Title: H2-DMa (Class II histocompatibility antigen, M alpha chain) in Mus musculus

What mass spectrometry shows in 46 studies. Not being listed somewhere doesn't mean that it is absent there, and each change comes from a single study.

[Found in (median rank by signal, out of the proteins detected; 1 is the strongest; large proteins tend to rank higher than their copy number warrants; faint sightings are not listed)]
• intestinal dendritic cells — no. 7 of 580 (1 study)
• spinal cord macrophages — no. 550 of 8400 (1 study)
• marginal zone B cells — no. 420 of 4900 (1 study)
• splenic marginal zone B cells — no. 430 of 4900 (1 study)
• splenic red pulp macrophages — no. 590 of 6400 (1 study)
• B cells — no. 1100 of 6000 (3 studies, 1000 to 4600)
• thymus — no. 1300 of 7900 (2 studies, 1300 to 1400)
• activated B cells — no. 1400 of 7800 (2 studies, 1000 to 1800)
• bone marrow-derived dendritic cells — no. 1000 of 2900 (2 studies, 350 to 1700)
• jejunum — no. 1800 of 7600 (2 studies, 940 to 2600)
• cortical thymic epithelial cells — no. 1300 of 2900 (1 study)
• MutuDC cells — no. 2000 of 6400 (1 study)
• spleen B cells — no. 2000 of 5900 (2 studies, 1800 to 2300)
• intestine — no. 2500 of 7800 (2 studies, 1900 to 3100)
• ileum — no. 2200 of 6100 (1 study)
• spleen — no. 2600 of 7800 (8 studies, middle half 1500 to 3700)
• bone marrow-derived dendritic cells (Mus musculus with Murine coronavirus) — no. 1500 of 2600 (1 study)
• subcutaneous white adipose tissue — no. 2600 of 6900 (2 studies, 2100 to 3100)
• colon — no. 3100 of 8800 (3 studies, 2400 to 4200)
• peritoneal exudate cells — no. 2700 of 4700 (1 study)
• sciatic nerve — no. 3300 of 7000 (3 studies, 3100 to 3500)
• CD4+ T cells — no. 3800 of 7100 (3 studies, 3400 to 4200)
• microglia — no. 4300 of 8500 (2 studies, 2500 to 6000)
• paw skin — no. 4600 of 6900 (2 studies, 4000 to 5200)
• gonadal white adipocytes — no. 4900 of 7600 (1 study)
• CD8+ T cells — no. 4800 of 7400 (2 studies, 4700 to 5000)

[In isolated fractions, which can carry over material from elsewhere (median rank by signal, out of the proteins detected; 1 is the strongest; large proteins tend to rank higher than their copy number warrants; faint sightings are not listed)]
• splenic dendritic cells, intracellular compartment — no. 210 of 1500 (1 study)
• splenic dendritic cells, plasma membrane — no. 260 of 1400 (1 study)
• bone marrow, membranes — no. 1100 of 8500 (1 study)

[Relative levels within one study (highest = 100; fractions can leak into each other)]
• sciatic nerve 100, paw skin 60, dorsal root ganglion 37

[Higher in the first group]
• anti-CD40 + IL-4 (40 h) vs naive, in B cells purified from lymph nodes of adult C57BL/6 mice: 1.5x (n=3)
• GATA-2 -77 enhancer mutant vs wild type, in FACS-sorted blood progenitor cells from mice: 2.8x (n=3)
• adenine-induced chronic kidney disease vs control diet, both vehicle-treated, in tibial bone marrow of adult male C57BL/6JCrl mice: 1.7x (n=5)
• treated vs untreated, in distal colon of mice: 2.4x (n=8)
• AML1-ETO-driven vs MLL-AF9-driven leukemia, in leukemia stem cell-enriched GFP+Kit+ bone marrow cells from mice transplanted with LSK cells transduced with an oncogene: 11x (n=4)
• bleomycin vs saline, in Vcan heterozygous mice, in lung tissue of mice: quantified only in Vcan+/- bleomycin (n=3)
• treated vs untreated, in proximal colon of mice: 2.2x (n=8)
• 4 weeks vs 1 week of age, in spleen of C57BL/6J mice: 5.7x (n=10)

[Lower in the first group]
• anti-IgM (40 h) vs naive, in B cells purified from lymph nodes of adult C57BL/6 mice: 5.9x (n=3)
• anti-IgM + anti-CD40 (40 h) vs naive, in B cells purified from lymph nodes of adult C57BL/6 mice: 5.5x (n=3)
• Compound 27 Elovl1 inhibitor (7 days) vs vehicle, in membrane fraction of bone marrow cells from INR leukemic mice co-cultured with bone marrow endothelial cells: 2.2x (n=3)
• CD3/CD28 stimulation for 48 h vs not stimulated, Foxk1 knockout, in CD8+ T cells from wild-type mice: quantified only in KO unstimulated (n=4)
• spared nerve injury vs sham surgery, 7 days after, in sciatic nerve of 4-week-old male mice: 1.5x (n=6)
• spared nerve injury vs sham surgery, 14 days after, in sciatic nerve of 4-week-old male mice: 1.5x (n=6)
• cold (5 °C) vs thermoneutral (30 °C), 3 weeks, in subcutaneous white adipose tissue of male C57BL/6J mice: 3.5x (n=5)

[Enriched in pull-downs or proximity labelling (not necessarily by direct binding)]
• LysoTag (L+) lysosome IP vs control (L-) IP, in lysosome immunoprecipitates from liver of adult mice: 120x (n=3)

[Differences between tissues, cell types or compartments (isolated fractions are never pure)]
• villi vs crypts, both pair-fed, in Mus musculus: 1.7x higher (n=7)
• sorted mast cells vs total peritoneal exudate cells, in Mus musculus: 7x lower (n=6)
• thymus vs spleen, in Mus musculus: quantified only in spleen (n=3)